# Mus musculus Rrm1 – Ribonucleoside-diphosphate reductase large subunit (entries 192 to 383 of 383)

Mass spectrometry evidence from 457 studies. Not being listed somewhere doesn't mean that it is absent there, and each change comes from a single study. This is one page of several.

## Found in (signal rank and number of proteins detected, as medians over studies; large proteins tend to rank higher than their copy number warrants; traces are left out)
heart left ventricle — rank 2900 of 5000 (3 studies, 1300 to 3000)
small intestine — rank 3100 of 6000 (2 studies, 3100 to 3200)
gastrocnemius muscle — rank 2700 of 4300 (2 studies, 2000 to 3400)
pancreatic cancer cells — rank 3400 of 7100 (1 study)
microglia — rank 2900 of 4900 (2 studies, 1200 to 4500)
muscle — rank 2400 of 3500 (1 study)
alveolar macrophages — rank 2600 of 4000 (1 study)
distal colon — rank 3200 of 6000 (1 study)
proximal colon — rank 3200 of 5900 (1 study)
large intestine — rank 3500 of 7300 (1 study)
brain — rank 3600 of 7600 (7 studies, 2500 to 6000)
naive CD8+ T cells — rank 2900 of 4700 (2 studies, 2400 to 3300)
liver sinusoidal endothelial cells — rank 3400 of 6500 (1 study)
kidney — rank 3400 of 6700 (10 studies, middle half 2700 to 3900)
glomeruli — rank 4400 of 9700 (1 study)
retina — rank 3800 of 7300 (3 studies, 2500 to 5100)
epididymal white adipose tissue — rank 3100 of 4600 (2 studies)
cerebellum — rank 3500 of 6000 (4 studies, 1500 to 4600)
midbrain — rank 3300 of 5100 (1 study)
sciatic nerve — rank 3400 of 5300 (2 studies, 1900 to 4900)
peritoneal exudate cells — rank 3300 of 4700 (1 study)
kidney glomerulus — rank 4400 of 8800 (1 study)
soleus muscle — rank 3400 of 5000 (3 studies, 3100 to 3500)
pancreatic islets — rank 4500 of 8500 (2 studies, 4300 to 4600)
thoracic aorta — rank 4300 of 7900 (1 study)
forebrain — rank 4300 of 7600 (1 study)
left atrium — rank 3700 of 5500 (1 study)
hippocampus — rank 4100 of 6600 (1 study)
splenic red pulp macrophages — rank 4100 of 6400 (1 study)
adipose tissue — rank 4100 of 6500 (1 study)
peritoneal macrophages — rank 4300 of 6800 (1 study)
brain endothelial cells — rank 3800 of 5500 (1 study)
visceral adipose tissue — rank 4900 of 8700 (1 study)
gonadal adipose tissue — rank 4200 of 6400 (1 study)
hippocampal neurons — rank 4600 of 7300 (2 studies, 4500 to 4700)
subcutaneous adipose tissue — rank 5000 of 8700 (1 study)
thalamus — rank 5200 of 8800 (1 study)
cerebral cortex — rank 4600 of 6800 (3 studies, 970 to 4600)
striatum — rank 5400 of 8800 (1 study)

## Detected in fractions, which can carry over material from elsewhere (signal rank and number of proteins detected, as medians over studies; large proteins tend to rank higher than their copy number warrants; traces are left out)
SCLC cells, extracellular vesicles — rank 290 of 2300 (1 study)
embryonic stem cells, cytosol — rank 400 of 3300 (1 study)
Melan-A cells, extracellular vesicles — rank 200 of 830 (1 study)
bone marrow, cytoplasm — rank 620 of 7300 (1 study)
brain endothelial cells, extracellular vesicles — rank 540 of 4900 (1 study)
MH-S cells, extracellular vesicles — rank 510 of 4300 (1 study)
bone marrow neutrophils, neutrophil extracellular traps — rank 620 of 4600 (1 study)
T-cell blasts, T-cell immunological synaptosomes — rank 550 of 3300 (1 study)
E0771 LM2 cells, plasma membrane — rank 550 of 3300 (1 study)
embryonic stem cells, nucleus — rank 620 of 4200 (1 study)
C2C12 cells, cytoplasm — rank 820 of 6900 (1 study)
stem cells, chromatin — rank 700 of 4300 (1 study)
bone marrow neutrophils, neutrophil extracellular traps (Mus musculus with SFTS virus) — rank 710 of 4200 (1 study)
pancreas, soluble fraction — rank 740 of 4000 (1 study)
mesothelial cells, cytosol — rank 770 of 4200 (1 study)
frontal cortex, synaptosomes — rank 670 of 3000 (1 study)
embryonic stem cells, nuclear extract — rank 680 of 2700 (1 study)
embryonic fibroblasts, cytoplasm — rank 600 of 2000 (1 study)
lung, extracellular vesicles — rank 860 of 3600 (1 study)
small intestinal epithelial cells, cytosol — rank 1100 of 4900 (1 study)
T-cell blasts, exosomes — rank 880 of 3100 (1 study)
hepatic stellate cells, cytosol — rank 930 of 3100 (1 study)
epiblast stem cells, chromatin — rank 1200 of 4000 (1 study)
bone marrow, membranes — rank 2500 of 8500 (1 study)

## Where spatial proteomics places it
cytosol — E14TG2a cells
cytoplasm — liver

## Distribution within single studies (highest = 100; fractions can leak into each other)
thymus 100, spleen 5, lung 1
blastocyst 100, 8-cell embryo 62, morula 60, 4-cell embryo 57, down to late 1-cell embryo 43
BV-2 cells 100, cultured microglia 4, microglia 1
cerebellum 100, hippocampus 63, cerebral cortex 48
bone marrow 100, spleen 84, lung 18, small intestine 14, down to brain 6
paw skin 100, sciatic nerve 22, dorsal root ganglion 16, dorsal spinal cord 11
fractions of neural stem cells: cytosol 100, whole 49, nucleus 5
fractions of 4T1 cells: small extracellular vesicles 100, blebbisomes 49, large extracellular vesicles 40, 2800 g pellet 20, down to motile vesicles 13

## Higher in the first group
LPS + IL-4 stimulation vs naive, in primary B cells from mouse lymph nodes, activated in culture: 6.7x (n=3)
activated vs naive, in primary B cells from mouse lymph nodes: 2.7x (n=3)
LPS and IL-4 (24 h) vs naive, in CD19+ B cells sorted from lymph nodes of adult C57BL/6 mice: 4.3x (n=3)
TLR9 ligand added vs none, in Rock1 knockout B cells stimulated with anti-IgM and anti-CD40, in splenic CD23+ B cells from mice, purified and stimulated in vitro: 1.3x (n=4)
anti-CD40 (40 h) vs naive, in B cells purified from lymph nodes of adult C57BL/6 mice: 4.1x (n=3)
anti-CD40 + IL-4 (40 h) vs naive, in B cells purified from lymph nodes of adult C57BL/6 mice: 14x (n=3)
anti-IgM (40 h) vs naive, in B cells purified from lymph nodes of adult C57BL/6 mice: 17x (n=3)
anti-IgM + anti-CD40 (40 h) vs naive, in B cells purified from lymph nodes of adult C57BL/6 mice: 19x (n=3); this study has 2 more such comparisons
blastocyst vs full-grown oocyte, in blastocysts from C57BL/6J female x PWK/PhJ male mice, cultured in vitro from 8-cell embryos vs full-grown oocytes of C57BL/6J female mice: 3.1x (n=2)
Candida albicans infection (5 days) vs PBS injection, in flow-sorted bone marrow neutrophils of adult mice: 3.4x (n=3)
Igf2 GGCT motif deletion vs wild type, in C2C12 mouse myoblast cell lysates: 2.3x
MLN4924 vs untreated wild type, in activated CD8+ T cells from mice: 1.5x (n=4)
CD3/CD28 stimulation for 48 h vs not stimulated, Foxk1 knockout, in CD8+ T cells from wild-type mice: 11x (n=4)
DSS colitis day 10 vs healthy, in decellularized extracellular matrix of colon from mice: 1.8x (n=5)
Citrobacter rodentium infection (14 days) vs uninfected, in epithelial Dhps-deleted mice, in isolated colonic epithelial cells of mice: 5.5x (n=3)
wild-type C. rodentium-attached cells (6 dpi) vs uninfected, in EpCAM+ colonic epithelial cells sorted from distal colon of C57BL/6 mice: 1.9x (n=3)
CRM12 C. rodentium-attached cells (6 dpi) vs uninfected, in EpCAM+ colonic epithelial cells sorted from distal colon of C57BL/6 mice: 1.7x (n=3)
Hpb infection (day 14) vs naive, in mast cell ST2 cKO mice, in duodenum of adult MCPT5Cre x ST2f/f mast cell ST2 conditional knockout mice: 1.8x (n=4)
day 3 vs day 0 of reprogramming, CYLD-deficient, in mouse embryonic fibroblasts and early iPSC colonies during reprogramming with Yamanaka factors: 2x (n=3)
Lonp1 siRNA knockdown (48 h) vs non-targeting siRNA, in immortalized mouse embryonic fibroblasts: 1.6x (n=3)
48 h of epiblast-like cell induction vs untreated, in mouse embryonic stem cells (E14TG2a) differentiated towards epiblast-like cells: 1.6x (n=4)
extracellular lipid IVa vs extracellular Kdo2-lipid A (1 ng/mL, 24 h), in immortalized bone-marrow-derived macrophages from mice: 1.8x (n=3)
wild-type Citrobacter rodentium infection vs uninfected, in intestinal epithelial cells isolated from the colon of mice: 2.1x (n=2)
30% caloric restriction vs ad libitum feeding, both with vehicle, in kidney of adult male C57Bl6 mice: quantified only in restriction + vehicle (n=5)
CCl4 vs olive oil control, in liver of male C57BL/6 mice: 1.5x (n=3)
bleomycin (21 days) vs PBS, in wild type, in lung of adult C57BL/6J mice: 1.3x (n=3)
450 mOsm/l medium vs 350 mOsm/l control, both at 37 °C, in quiescent primary lung fibroblasts from mice, grown to confluence in culture: 1.3x (n=2)
32 °C vs 37 °C, both in 350 mOsm/l medium, in quiescent primary lung fibroblasts from mice, grown to confluence in culture: 1.8x (n=2)
24 h activation with anti-CD3/CD28 vs resting, young mice, in naive CD4+ T cells purified from spleens of mice: 26x (n=3)
valinomycin with oleic acid vs valinomycin alone, in mouse NIH-3T3 fibroblasts: quantified only in Valinomycin + oleic acid (n=3)
Erk1 R84S vs wild-type Erk1, day 3, in NIH3T3 mouse fibroblast stable clones expressing human Erk1: 1.5x (n=3)
round spermatids vs late diplotene spermatocytes, in sorted male germ cells from mouse testis: 2.3x (n=3)
activated (CD11a-positive) vs control (CD11a-negative) CD4+ T cells, in wild-type mice, in flow-sorted splenic CD4+ T cells from Plasmodium chabaudi-infected mice at day 6 of infection: 11x (n=3)
activated (CD11a-positive) vs control (CD11a-negative) CD4+ T cells, in P2rx7 knockout mice, in flow-sorted splenic CD4+ T cells from Plasmodium chabaudi-infected mice at day 6 of infection: 12x (n=3)
proximal tubule megalin deletion vs Cre-negative control, before cardiac arrest and CPR, in 24 h urine collections from adult LRP2(fl/fl);apoE-Cre mice: 11x (n=2)

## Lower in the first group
low-quality vs standard-quality feeder layer, medium at 16 h, in conditioned medium of lethally irradiated mouse 3T3-J2 fibroblast feeder cells: quantified only in SQ 16 h (n=3)
Eif4a1 knockout vs wild type, in splenic B cells from Cd23-cre mice activated for 24 h on CD40L-expressing feeder cells with IL-4: 3.2x (n=3)
rapamycin vs no rapamycin, both with anti-IgM + anti-CD40 + IL-4, in primary B cells from mouse lymph nodes, activated in culture: 2.2x (n=3)
MYCi361 vs untreated, both activated, in primary B cells from mouse lymph nodes: 2.6x (n=3)
quizartinib (24 h) vs untreated, in mouse Ba/F3 cells expressing FLT3-ITD with the insertion in the juxtamembrane domain: 2.6x (n=4)
quizartinib (24 h) vs untreated, in mouse Ba/F3 cells expressing FLT3-ITD with the insertion in the tyrosine kinase domain: 1.9x (n=4)
midostaurin (100 nM, 24 h) vs untreated, in subcellular fractions of mouse Ba/F3 cells expressing FLT3-ITD in the juxtamembrane domain: 3.8x (n=3)
Compound 27 Elovl1 inhibitor (7 days) vs vehicle, in membrane fraction of bone marrow cells from INR leukemic mice co-cultured with bone marrow endothelial cells: 1.8x (n=3)
LPS (48 h) vs untreated, wild type, in bone marrow-derived macrophages from mice: 5.1x (n=3)
4 weeks vs 1 week of age, in brain of C57BL/6J mice: 3.6x (n=9)
24 h starvation vs untreated, in cultured Kras-driven mouse cancer cells (PMXS vector control line): 1.5x (n=3)
CD3/CD28 activation for 24 h vs non-stimulated, empty vector, in primary CD4+ T cells from mice transduced with an empty vector: 1.5x (n=4)
CD3/CD28 activation for 48 h vs non-stimulated, empty vector, in primary CD4+ T cells from mice transduced with an empty vector: 1.6x (n=4)
Beng50 vs untreated, wild-type cells, in cultured mouse cells with wild-type ZNG1: 1.9x (n=4)
Usp30 knockout vs wild type, IL-2 maintained, in in vitro activated cytotoxic T lymphocytes from mouse, maintained in IL-2: 2.3x (n=4)
Usp30 knockout vs wild type, both restimulated with anti-CD3 for 4.5 h, in in vitro activated cytotoxic T lymphocytes from mouse, maintained in IL-2: 2.2x (n=4)
Usp30 knockout vs wild type, both restimulated with anti-CD3 for 4.5 h plus cycloheximide, in in vitro activated cytotoxic T lymphocytes from mouse, maintained in IL-2: 2.8x (n=4)
oxaliplatin (50 uM, 48 h) vs vehicle, in cultured dorsal root ganglion explants of adult wild-type mice: 1.7x (n=4)
oxaliplatin (25 uM, 48 h) vs vehicle, in cultured dorsal root ganglion explants of adult wild-type mice: 1.6x (n=4)
CYLD-deficient vs wild-type, day 3 of reprogramming, in mouse embryonic fibroblasts and early iPSC colonies during reprogramming with Yamanaka factors: 2.2x (n=3)
CYLD-deficient vs wild-type, day 4 of reprogramming, in mouse embryonic fibroblasts and early iPSC colonies during reprogramming with Yamanaka factors: 1.9x (n=3)
Ctu1 knockout vs control, both with 50 nM rapamycin, in mouse EPP2 pancreatic cancer cells with doxycycline-induced Cas9: 1.6x (n=5)
Elp3 knockout vs control, both with 50 nM rapamycin, in mouse EPP2 pancreatic cancer cells with doxycycline-induced Cas9: 1.8x (n=5)
50 nM rapamycin (40 h) vs DMSO in Ctu1 knockout cells, in mouse EPP2 pancreatic cancer cells with doxycycline-induced Cas9: 1.8x (n=5)
50 nM rapamycin (40 h) vs DMSO in Elp3 knockout cells, in mouse EPP2 pancreatic cancer cells with doxycycline-induced Cas9: 1.9x (n=5)
6-AN/Cys@ZIF-8 (24 h) vs untreated, in mouse Hepa1-6 hepatoma cells: 2.7x (n=4)
hypoxia (10% O2) 48 h vs normoxia, in mouse HL-1 cardiomyocyte cells: 5.3x (n=3)
day 4 neutrophils vs day 0 progenitors, control cells, in neutrophils differentiated from mouse Hoxb8 cells for 4 days vs mouse Hoxb8 cell-derived progenitors, before differentiation: 2.1x (n=3)
Pam3CSK4 (100 ng/mL, 6 h) vs untreated, in immortalized bone-marrow-derived macrophages from mice: 2.2x (n=3)
extracellular Kdo2-lipid A (1 ng/mL, 24 h) vs untreated, in immortalized bone-marrow-derived macrophages from mice: 1.9x (n=3)
transfected Kdo2-lipid A (1 ng/mL, 24 h) vs untreated, in immortalized bone-marrow-derived macrophages from mice: 1.6x (n=3)
Pam3CSK4 priming then transfected Kdo2-lipid A vs untreated, in immortalized bone-marrow-derived macrophages from mice: 2.2x (n=3)
Pam3CSK4 priming then transfected lipid IVa vs untreated, in immortalized bone-marrow-derived macrophages from mice: 1.6x (n=3)
differentiated enterocyte-like state (Wnt inhibition with IWP-2) vs crypt-like state (Wnt stimulation with CHIR99021), in mini-gut organoids grown from mouse Lgr5+ intestinal stem cells in Matrigel: 5.4x (n=3)
differentiated (Wnt inhibition, IWP-2) vs crypt-like (Wnt stimulation, CHIR99021), in mini-gut organoids grown in Matrigel from mouse Lgr5+ intestinal stem cells: 5.4x (n=3)
Mycobacterium tuberculosis infection (MOI 5, 24 h) vs uninfected, in J774.2 mouse macrophage cells: 1.7x (n=3)
4 weeks vs 1 week of age, in kidney of C57BL/6J mice: 2.4x (n=10)
Slc33a1 knockout with empty vector vs Slc33a1 cDNA add-back, in Slc33a1 knockout KPK mouse lung cancer cells: 1.7x (n=3)
postnatal day 1 vs embryonic day 15.5, wild type, in whole lenses of postnatal day 1 C57BL/6J mice vs whole lenses of embryonic day 15.5 C57BL/6J mice: 2x (n=3)
NPLC0393 vs no NPLC0393, both with CCl4, in liver of male C57BL/6 mice: 1.4x (n=3)
cold (5 °C) vs thermoneutral (30 °C), 3 weeks, in liver of male C57BL/6J mice: 1.5x (n=8)
C26 tumour-bearing cachexia vs PBS control, both vehicle-treated, in liver of adult male CD2F1 mice: 1.6x (n=4)
Neisseria OMVs (50 µg/mL, 24 h) vs PBS, in mouse macrophages in culture: 3.1x (n=3)
LPS (100 ng/ml, 24 h) vs untrained, in macrophages differentiated in culture from mouse Hoxb8 progenitors with M-CSF: 2.3x (n=4)
poly(I:C) (10 µg/ml, 24 h) vs untrained, in macrophages differentiated in culture from mouse Hoxb8 progenitors with M-CSF: 2.5x (n=4)
IL-4 vs untreated, in cultured primary mouse mast cells: 2.2x (n=4)
IgE and IL-4 vs untreated, in cultured primary mouse mast cells: 2.4x (n=4)
low arginine vs normal arginine medium, both with DMSO, in mouse MBEC4 brain microvascular endothelial cells: 2.8x (n=3)
low arginine vs normal arginine medium, both with GCN2iB, in mouse MBEC4 brain microvascular endothelial cells: 3.8x (n=3)
osmotic stress (sucrose 450 mosm/L, 24 h) vs control medium, both mock transfected, in mouse embryonic fibroblast (MEF) cells: 1.5x (n=5)
Ndufs4 knockout vs non-targeting control, in allograft tumors of mouse melanoma cells grown in C57BL/6 mice: 1.7x (n=4)
4F mini-oocytes (day 21) vs in vivo fully grown oocytes, in oocyte-like cells (mini-oocytes) induced in culture from mouse embryonic stem cells vs fully grown oocytes collected from ovaries of mice: 1.6x (n=3)
8F mini-oocytes (day 21) vs in vivo fully grown oocytes, in oocyte-like cells (mini-oocytes) induced in culture from mouse embryonic stem cells vs fully grown oocytes collected from ovaries of mice: 1.7x (n=3)
E15.5 vs E14, in neocortex lysate of CD-1 mice: 3.3x (n=3)
P0 vs E17, in neocortex lysate of CD-1 mice: 5.8x (n=3)
E17 vs E15.5, in polysome fraction from neocortex of CD-1 mice: 3.2x (n=3)
valinomycin vs vehicle, in mouse NIH-3T3 fibroblasts: quantified only in DMSO control (n=3)
cycloheximide vs control, in mouse NIH/3T3 fibroblasts: 2.2x (n=4)
IFN-γ and LPS (24 h) vs untreated, in mouse RAW264.7 macrophage cell line: 2.8x (n=3, technical repeats)
LPS vs untreated, in ROSA control knockout cells, in RAW264.7-Dox-Cas9 mouse macrophage cells with Cas9 induced by doxycycline: 1.7x (n=3)
Maea conditional knockout vs wild type, in sorted blood reticulocytes of mice: 1.5x (n=3)
Ypel5 conditional knockout vs wild type, in sorted blood reticulocytes of mice: 1.5x (n=3)
zygotene vs leptotene spermatocytes, in sorted male germ cells from mouse testis: 2.5x (n=3)
early pachytene vs zygotene spermatocytes, in sorted male germ cells from mouse testis: 1.8x (n=3)
4 weeks vs 1 week of age, in spleen of C57BL/6J mice: 2.7x (n=10)
8 weeks vs 4 weeks of age, in spleen of C57BL/6J mice: 2.9x (n=10)
fluvastatin pre-treatment vs none, both LPS + IL-4 in normal medium, in splenic B cells from adult C57BL/6J mice: 1.6x (n=4)
hypoxia vs normoxia, wild type, in murine T cells: 1.7x (n=4)

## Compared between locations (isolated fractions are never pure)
MoVes vs small EVs, in extracellular vesicles from mouse 4T1 breast cancer cells: 6.9x lower (n=3)
MoVes vs large EVs, in extracellular vesicles from mouse 4T1 breast cancer cells: 3.6x lower (n=3)
distal vs proximal colon epithelium, in Mus musculus: 1.6x higher (n=4)
kidney vs brain, in Mus musculus: 1.4x higher (n=2)
kidney vs liver, ZT4, in Mus musculus nuclear extract: 2.9x lower (n=3)
kidney vs liver, ZT7, in Mus musculus nuclear extract: 1.9x lower (n=3)
liver vs brain, in Mus musculus: 1.6x higher (n=2)
nucleus vs whole cell input, in mouse neural stem cells: 9.1x lower (n=4)
nucleus vs cytosol, in mouse neural stem cells: 19x lower (n=4)
pDC vs cDC2, in Mus musculus: 8.4x lower (n=4)
epithelial cell-enriched fraction vs whole jejunum tissue, in Mus musculus: 1.5x lower (n=9)
exosomes vs parental cell lysate, in Mus musculus T-cell blasts: 1.9x lower (n=3)
thymus vs spleen, in Mus musculus: 17x higher (n=3)

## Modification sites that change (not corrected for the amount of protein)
S780 phosphorylation (P07742): human ULK1 re-expression vs vector control, both starved in HBSS, in ULK1/ULK2 double knockout mouse embryonic fibroblasts: 10x higher (n=5)
S780 phosphorylation (P07742): cisplatin (5 µM, 4 h) vs untreated, in mouse embryonic stem cells grown in SILAC medium: 1.6x higher (n=6)
S780 phosphorylation (P07742): etoposide (0.5 µM, 4 h) vs untreated, in mouse embryonic stem cells grown in SILAC medium: 2.9x higher (n=2)